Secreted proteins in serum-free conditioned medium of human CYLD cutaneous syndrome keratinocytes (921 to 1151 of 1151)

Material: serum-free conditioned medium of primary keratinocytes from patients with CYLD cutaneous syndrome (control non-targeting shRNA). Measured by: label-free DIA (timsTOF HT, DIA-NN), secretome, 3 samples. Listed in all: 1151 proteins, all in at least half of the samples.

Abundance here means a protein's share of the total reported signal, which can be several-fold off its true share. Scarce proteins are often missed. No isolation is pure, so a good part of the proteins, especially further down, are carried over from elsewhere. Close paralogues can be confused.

| rank | gene name | protein name | abundance (ppm) |
| --- | --- | --- | --- |
| 921 | TMED10 | Transmembrane emp24 domain-containing protein 10 | 51 |
| 922 | OLFML2A | Olfactomedin-like protein 2A | 51 |
| 923 | EIF3B | Eukaryotic translation initiation factor 3 subunit B | 50 |
| 924 | HMGCS1 | Hydroxymethylglutaryl-CoA synthase, cytoplasmic | 50 |
| 925 | CS | Citrate synthase, mitochondrial | 50 |
| 926 | SFXN3 | Sideroflexin-3 | 50 |
| 927 | RPS18 | Small ribosomal subunit protein uS13 | 50 |
| 928 | CALML3 | Calmodulin-like protein 3 | 50 |
| 929 | RPL30 | Large ribosomal subunit protein eL30 | 49 |
| 930 | COPS3 | COP9 signalosome complex subunit 3 | 49 |
| 931 | SERPINB7 | Serpin B7 | 49 |
| 932 | SQOR | Sulfide:quinone oxidoreductase, mitochondrial | 48 |
| 933 | CRYZ | Quinone oxidoreductase | 48 |
| 934 | CCT6A | T-complex protein 1 subunit zeta | 48 |
| 935 | ANTXR1 | Anthrax toxin receptor 1 | 48 |
| 936 | ACO2 | Aconitate hydratase, mitochondrial | 48 |
| 937 | RPL28 | Large ribosomal subunit protein eL28 | 48 |
| 938 | SMPDL3B | Acid sphingomyelinase-like phosphodiesterase 3b | 48 |
| 939 | GIPC1 | PDZ domain-containing protein GIPC1 | 48 |
| 940 | GFUS | GDP-L-fucose synthase | 47 |
| 941 | RPL23 | Large ribosomal subunit protein uL14 | 47 |
| 942 | PPP1CB | Serine/threonine-protein phosphatase PP1-beta catalytic subunit | 47 |
| 943 | TSN | Translin | 47 |
| 944 | EEA1 | Early endosome antigen 1 | 46 |
| 945 | HMGB1 | High mobility group protein B1 | 46 |
| 946 | VDAC1 | Non-selective voltage-gated ion channel VDAC1 | 46 |
| 947 | KLKB1 | Plasma kallikrein | 46 |
| 948 | CKAP4 | Cytoskeleton-associated protein 4 | 46 |
| 949 | XYLT1 | Xylosyltransferase 1 | 46 |
| 950 | PHGDH | D-3-phosphoglycerate dehydrogenase | 46 |
| 951 | ALYREF | THO complex subunit 4 | 46 |
| 952 | HADHA | Trifunctional enzyme subunit alpha, mitochondrial | 45 |
| 953 | ATIC | Bifunctional purine biosynthesis protein ATIC | 45 |
| 954 | APMAP | Adipocyte plasma membrane-associated protein | 45 |
| 955 | PPP1R7 | Protein phosphatase 1 regulatory subunit 7 | 44 |
| 956 | ATP5F1C | ATP synthase F(1) complex subunit gamma, mitochondrial | 44 |
| 957 | RRBP1 | Ribosome-binding protein 1 | 44 |
| 958 | ARF5 | ADP-ribosylation factor 5 | 44 |
| 959 | ACTR1B/ACTR1A | Beta-centractin | 43 |
| 960 | VASN | Vasorin | 43 |
| 961 | PPP2R2A | Serine/threonine-protein phosphatase 2A 55 kDa regulatory subunit B alpha isoform | 43 |
| 962 | SH3BGRL | Adapter SH3BGRL | 43 |
| 963 | PKM | Pyruvate kinase PKM | 43 |
| 964 | RNH1 | Ribonuclease inhibitor | 43 |
| 965 | GLIPR2 | Golgi-associated plant pathogenesis-related protein 1 | 43 |
| 966 | RPN1 | Dolichyl-diphosphooligosaccharide--protein glycosyltransferase subunit 1 | 42 |
| 967 | ARPC1A | Actin-related protein 2/3 complex subunit 1A | 42 |
| 968 | ACAA2 | 3-ketoacyl-CoA thiolase, mitochondrial | 42 |
| 969 | RAB5C | Ras-related protein Rab-5C | 42 |
| 970 | PFN2 | Profilin-2 | 42 |
| 971 | MAGT1 | Dolichyl-diphosphooligosaccharide--protein glycosyltransferase subunit MAGT1 | 42 |
| 972 | FKBP3 | Peptidyl-prolyl cis-trans isomerase FKBP3 | 42 |
| 973 | SEPTIN9 | Septin-9 | 41 |
| 974 | SUB1 | Activated RNA polymerase II transcriptional coactivator p15 | 41 |
| 975 | MXRA8 | Matrix remodeling-associated protein 8 | 41 |
| 976 | PIN4 | Peptidyl-prolyl cis-trans isomerase NIMA-interacting 4 | 41 |
| 977 | MYO1D | Unconventional myosin-Id | 41 |
| 978 | GALNT6 | Polypeptide N-acetylgalactosaminyltransferase 6 | 40 |
| 979 | RPL26 | Large ribosomal subunit protein uL24 | 40 |
| 980 | RPL27 | Large ribosomal subunit protein eL27 | 40 |
| 981 | PREP | Prolyl endopeptidase | 40 |
| 982 | SLC25A24 | Mitochondrial adenyl nucleotide antiporter SLC25A24 | 40 |
| 983 | EPHB3 | Ephrin type-B receptor 3 | 40 |
| 984 | RPS3A | Small ribosomal subunit protein eS1 | 39 |
| 985 | NIPSNAP1 | Protein NipSnap homolog 1 | 39 |
| 986 | RPS17 | Small ribosomal subunit protein eS17 | 39 |
| 987 | ATP6AP2 | Renin receptor | 39 |
| 988 | HPRT1 | Hypoxanthine-guanine phosphoribosyltransferase | 39 |
| 989 | PFKP | ATP-dependent 6-phosphofructokinase, platelet type | 38 |
| 990 | HSPA13 | Heat shock 70 kDa protein 13 | 38 |
| 991 | HNRNPA3 | Heterogeneous nuclear ribonucleoprotein A3 | 38 |
| 992 | FAP | Prolyl endopeptidase FAP | 38 |
| 993 | FKBP10 | Peptidyl-prolyl cis-trans isomerase FKBP10 | 38 |
| 994 | ADSS2 | Adenylosuccinate synthetase isozyme 2 | 37 |
| 995 | COPA | Coatomer subunit alpha | 37 |
| 996 | COL22A1 | Collagen alpha-1(XXII) chain | 37 |
| 997 | HSPH1 | Heat shock protein 105 kDa | 37 |
| 998 | PACSIN3 | Protein kinase C and casein kinase substrate in neurons protein 3 | 37 |
| 999 | EIF3L | Eukaryotic translation initiation factor 3 subunit L | 37 |
| 1000 | SRSF6 | Serine/arginine-rich splicing factor 6 | 36 |
| 1001 | TTYH3 | Protein tweety homolog 3 | 36 |
| 1002 | CAD | Multifunctional protein CAD | 36 |
| 1003 | DCXR | L-xylulose reductase | 35 |
| 1004 | MTAP | S-methyl-5'-thioadenosine phosphorylase | 35 |
| 1005 | ARF4 | ADP-ribosylation factor 4 | 35 |
| 1006 | ME1 | NADP-dependent malic enzyme | 35 |
| 1007 | SULF1 | Extracellular sulfatase Sulf-1 | 35 |
| 1008 | EDN1 | Endothelin-1 | 35 |
| 1009 | CAPRIN1 | Caprin-1 | 35 |
| 1010 | MAPK1 | Mitogen-activated protein kinase 1 | 34 |
| 1011 | SUGT1 | Protein SGT1 homolog | 34 |
| 1012 | TYMP | Thymidine phosphorylase | 34 |
| 1013 | BTF3 | Transcription factor BTF3 | 34 |
| 1014 | PACSIN2 | Protein kinase C and casein kinase substrate in neurons protein 2 | 34 |
| 1015 | GLOD4 | Glyoxalase domain-containing protein 4 | 33 |
| 1016 | CHMP4B | Charged multivesicular body protein 4b | 33 |
| 1017 | SEPTIN7 | Septin-7 | 33 |
| 1018 | MEAK7 | MTOR-associated protein MEAK7 | 33 |
| 1019 | PSMB3 | Proteasome subunit beta type-3 | 33 |
| 1020 | CTPS1 | CTP synthase 1 | 33 |
| 1021 | ARF3/ARF1 | ADP-ribosylation factor 3 | 33 |
| 1022 | CPNE3 | Copine-3 | 33 |
| 1023 | USP5 | Ubiquitin carboxyl-terminal hydrolase 5 | 32 |
| 1024 | ALDH4A1 | Delta-1-pyrroline-5-carboxylate dehydrogenase, mitochondrial | 32 |
| 1025 | IPO5 | Importin-5 | 32 |
| 1026 | EIF3G | Eukaryotic translation initiation factor 3 subunit G | 32 |
| 1027 | MYO1B | Unconventional myosin-Ib | 32 |
| 1028 | MEGF8 | Multiple epidermal growth factor-like domains protein 8 | 31 |
| 1029 | RPS15A | Small ribosomal subunit protein uS8 | 31 |
| 1030 | VARS1 | Valine--tRNA ligase | 31 |
| 1031 | PKP3 | Plakophilin-3 | 30 |
| 1032 | GBA1 | Lysosomal acid glucosylceramidase | 30 |
| 1033 | PSMD14 | 26S proteasome non-ATPase regulatory subunit 14 | 30 |
| 1034 | RPS7 | Small ribosomal subunit protein eS7 | 29 |
| 1035 | EIF2S3 | Eukaryotic translation initiation factor 2 subunit 3 | 29 |
| 1036 | AK2 | Adenylate kinase 2, mitochondrial | 29 |
| 1037 | ADAMTSL4 | ADAMTS-like protein 4 | 29 |
| 1038 | ATP2A2 | Sarcoplasmic/endoplasmic reticulum calcium ATPase 2 | 29 |
| 1039 | NIF3L1 | NIF3-like protein 1 | 29 |
| 1040 | COPS5 | COP9 signalosome complex subunit 5 | 29 |
| 1041 | WDR5 | WD repeat-containing protein 5 | 29 |
| 1042 | FLOT1 | Flotillin-1 | 29 |
| 1043 | ETF1 | Eukaryotic peptide chain release factor subunit 1 | 29 |
| 1044 | QPCT | Glutaminyl-peptide cyclotransferase | 29 |
| 1045 | RPL14 | Large ribosomal subunit protein eL14 | 28 |
| 1046 | SLC16A1 | Monocarboxylate transporter 1 | 28 |
| 1047 | ADRM1 | Proteasomal ubiquitin receptor ADRM1 | 28 |
| 1048 | PPA1 | Inorganic pyrophosphatase | 28 |
| 1049 | RPA1 | Replication protein A 70 kDa DNA-binding subunit | 28 |
| 1050 | QARS1 | Glutamine--tRNA ligase | 28 |
| 1051 | SRSF7 | Serine/arginine-rich splicing factor 7 | 28 |
| 1052 | G3BP1 | Ras GTPase-activating protein-binding protein 1 | 27 |
| 1053 | PSMC4 | 26S proteasome regulatory subunit 6B | 27 |
| 1054 | SLC25A6 | ADP/ATP translocase 3 | 27 |
| 1055 | SBDS | Ribosome maturation protein SBDS | 27 |
| 1056 | DNAJC3 | DnaJ homolog subfamily C member 3 | 26 |
| 1057 | RHOG | Rho-related GTP-binding protein RhoG | 26 |
| 1058 | RCC2 | Protein RCC2 | 26 |
| 1059 | OLA1 | Obg-like ATPase 1 | 26 |
| 1060 | MATN2 | Matrilin-2 | 26 |
| 1061 | USP14 | Ubiquitin carboxyl-terminal hydrolase 14 | 26 |
| 1062 | NIPSNAP3A | Protein NipSnap homolog 3A | 26 |
| 1063 | SCAMP3 | Secretory carrier-associated membrane protein 3 | 26 |
| 1064 | SRSF3 | Serine/arginine-rich splicing factor 3 | 26 |
| 1065 | NUCKS1 | Nuclear ubiquitous casein and cyclin-dependent kinase substrate 1 | 26 |
| 1066 | IMPA1 | Inositol monophosphatase 1 | 26 |
| 1067 | ACO1 | Cytoplasmic aconitate hydratase | 25 |
| 1068 | CCDC124 | Coiled-coil domain-containing protein 124 | 25 |
| 1069 | RAB13 | Ras-related protein Rab-13 | 25 |
| 1070 | MYO18A | Unconventional myosin-XVIIIa | 25 |
| 1071 | EOGT | EGF domain-specific O-linked N-acetylglucosamine transferase | 25 |
| 1072 | SEPTIN2 | Septin-2 | 25 |
| 1073 | CPOX | Oxygen-dependent coproporphyrinogen-III oxidase, mitochondrial | 25 |
| 1074 | EIF3A | Eukaryotic translation initiation factor 3 subunit A | 25 |
| 1075 | SQSTM1 | Sequestosome-1 | 25 |
| 1076 | SRPX | Sushi repeat-containing protein SRPX | 25 |
| 1077 | HSD17B4 | Peroxisomal multifunctional enzyme type 2 | 25 |
| 1078 | PSMD1 | 26S proteasome non-ATPase regulatory subunit 1 | 24 |
| 1079 | HS3ST3B1/HS3ST3A1 | Heparan sulfate glucosamine 3-O-sulfotransferase 3B1 | 24 |
| 1080 | SEPTIN11 | Septin-11 | 24 |
| 1081 | KTN1 | Kinectin | 24 |
| 1082 | FARSB | Phenylalanine--tRNA ligase beta subunit | 23 |
| 1083 | SERPINI1 | Neuroserpin | 23 |
| 1084 | CORO1B | Coronin-1B | 23 |
| 1085 | PRDX5 | Peroxiredoxin-5, mitochondrial | 23 |
| 1086 | ABCF1 | ATP-binding cassette sub-family F member 1 | 23 |
| 1087 | CASK | Peripheral plasma membrane protein CASK | 22 |
| 1088 | QSOX2 | Sulfhydryl oxidase 2 | 22 |
| 1089 | PLXNB1 | Plexin-B1 | 22 |
| 1090 | ETFB | Electron transfer flavoprotein subunit beta | 22 |
| 1091 | CTSF | Cathepsin F | 22 |
| 1092 | C1QBP | Complement component 1 Q subcomponent-binding protein, mitochondrial | 22 |
| 1093 | ICAM5 | Intercellular adhesion molecule 5 | 22 |
| 1094 | DDAH2 | Putative hydrolase DDAH2 | 22 |
| 1095 | SMPD1 | Sphingomyelin phosphodiesterase | 21 |
| 1096 | DNAJC8 | DnaJ homolog subfamily C member 8 | 21 |
| 1097 | PURA | Transcriptional activator protein Pur-alpha | 21 |
| 1098 | JPT1 | Jupiter microtubule associated homolog 1 | 21 |
| 1099 | NIBAN2 | Protein Niban 2 | 20 |
| 1100 | NDUFS1 | NADH-ubiquinone oxidoreductase 75 kDa subunit, mitochondrial | 20 |
| 1101 | DNAJB11 | DnaJ homolog subfamily B member 11 | 20 |
| 1102 | QDPR | Dihydropteridine reductase | 20 |
| 1103 | PMVK | Phosphomevalonate kinase | 20 |
| 1104 | RPN2 | Dolichyl-diphosphooligosaccharide--protein glycosyltransferase subunit 2 | 19 |
| 1105 | PDLIM7 | PDZ and LIM domain protein 7 | 19 |
| 1106 | EIF2S1 | Eukaryotic translation initiation factor 2 subunit 1 | 18 |
| 1107 | CAP1 | Adenylyl cyclase-associated protein 1 | 18 |
| 1108 | NPEPL1 | Probable aminopeptidase NPEPL1 | 18 |
| 1109 | CACHD1 | VWFA and cache domain-containing protein 1 | 18 |
| 1110 | GLB1 | Beta-galactosidase | 18 |
| 1111 | PDLIM4 | PDZ and LIM domain protein 4 | 18 |
| 1112 | CFL2 | Cofilin-2 | 17 |
| 1113 | COPG1 | Coatomer subunit gamma-1 | 17 |
| 1114 | ALDH3A2 | Aldehyde dehydrogenase family 3 member A2 | 17 |
| 1115 | GPX3 | Glutathione peroxidase 3 | 17 |
| 1116 | FLII | Protein flightless-1 homolog | 17 |
| 1117 | KIRREL1 | Kin of IRRE-like protein 1 | 17 |
| 1118 | RAD23B | UV excision repair protein RAD23 homolog B | 17 |
| 1119 | RAB33B | Ras-related protein Rab-33B | 17 |
| 1120 | SDHA | Succinate dehydrogenase [ubiquinone] flavoprotein subunit, mitochondrial | 16 |
| 1121 | MLEC | Malectin | 16 |
| 1122 | MTHFD1 | C-1-tetrahydrofolate synthase, cytoplasmic | 16 |
| 1123 | SFXN1 | Sideroflexin-1 | 15 |
| 1124 | NAPRT | Nicotinate phosphoribosyltransferase | 15 |
| 1125 | ALDH2 | Aldehyde dehydrogenase, mitochondrial | 15 |
| 1126 | SLMAP | Sarcolemmal membrane-associated protein | 15 |
| 1127 | BLVRA | Biliverdin reductase A | 15 |
| 1128 | RPS12 | Small ribosomal subunit protein eS12 | 14 |
| 1129 | SEC24C | Protein transport protein Sec24C | 14 |
| 1130 | HIBADH | 3-hydroxyisobutyrate dehydrogenase, mitochondrial | 14 |
| 1131 | SRP14 | Signal recognition particle 14 kDa protein | 14 |
| 1132 | PRKAR1A | cAMP-dependent protein kinase type I-alpha regulatory subunit | 13 |
| 1133 | EPS8L2 | Epidermal growth factor receptor kinase substrate 8-like protein 2 | 13 |
| 1134 | ETFA | Electron transfer flavoprotein subunit alpha, mitochondrial | 13 |
| 1135 | PPP1R14C | Protein phosphatase 1 regulatory subunit 14C | 13 |
| 1136 | KHSRP | Far upstream element-binding protein 2 | 13 |
| 1137 | AK1 | Adenylate kinase isoenzyme 1 | 13 |
| 1138 | CAPNS1 | Calpain small subunit 1 | 12 |
| 1139 | ACADM | Medium-chain specific acyl-CoA dehydrogenase, mitochondrial | 12 |
| 1140 | EIF4H | Eukaryotic translation initiation factor 4H | 12 |
| 1141 | PAWR | PRKC apoptosis WT1 regulator protein | 12 |
| 1142 | STRAP | Serine-threonine kinase receptor-associated protein | 11 |
| 1143 | SNRPE | Small nuclear ribonucleoprotein E | 11 |
| 1144 | RANBP3 | Ran-binding protein 3 | 11 |
| 1145 | CHMP1B | Charged multivesicular body protein 1b | 11 |
| 1146 | FAHD1 | Oxaloacetate tautomerase FAHD1, mitochondrial | 8.6 |
| 1147 | EIF2B3 | Translation initiation factor eIF2B subunit gamma | 7.4 |
| 1148 | EIF3CL/EIF3C | Eukaryotic translation initiation factor 3 subunit C-like protein | 7.2 |
| 1149 | OXSR1 | Serine/threonine-protein kinase OSR1 | 5.9 |
| 1150 | ETHE1 | Persulfide dioxygenase ETHE1, mitochondrial | 5 |
| 1151 | ALCAM | CD166 antigen | 1.8 |